== A0A287ESH4 (Uncharacterized protein), Hordeum vulgare ==

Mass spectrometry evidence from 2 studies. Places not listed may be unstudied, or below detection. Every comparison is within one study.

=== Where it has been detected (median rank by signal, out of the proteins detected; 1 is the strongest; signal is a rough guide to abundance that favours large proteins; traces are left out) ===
• root — rank 220 of 1900 (1 study)
• root tip — rank 330 of 3900 (1 study)
• shoot — rank 250 of 1800 (1 study)

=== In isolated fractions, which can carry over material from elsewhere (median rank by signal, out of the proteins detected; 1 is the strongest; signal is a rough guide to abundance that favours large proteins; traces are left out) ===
• root tip, chromosome-depleted fraction — rank 960 of 4200 (1 study)